== wecD dTDP-fucosamine acetyltransferase, Escherichia coli ==

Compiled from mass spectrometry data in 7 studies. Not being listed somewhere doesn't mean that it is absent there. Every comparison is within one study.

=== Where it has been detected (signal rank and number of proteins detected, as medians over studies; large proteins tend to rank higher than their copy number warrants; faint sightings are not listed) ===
• cultured cells [rank 1400 of 2400 (4 studies, 1400 to 1700)]
• biofilm [rank 1800 of 2600 (1 study)]

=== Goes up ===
• 5x rnpA49 amplification vs rnpA49 parent, both at 30 C — Escherichia coli K-12 MG1655 cultures — 1.7-fold (n=2)
• 5x rnpA49 amplification vs rnpA49 parent, both at 40 C — Escherichia coli K-12 MG1655 cultures — 1.8-fold (n=2)

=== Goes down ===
• norvaline added vs no addition, editing-deficient IleRS — Escherichia coli K-12 cells — 1.7-fold (n=4)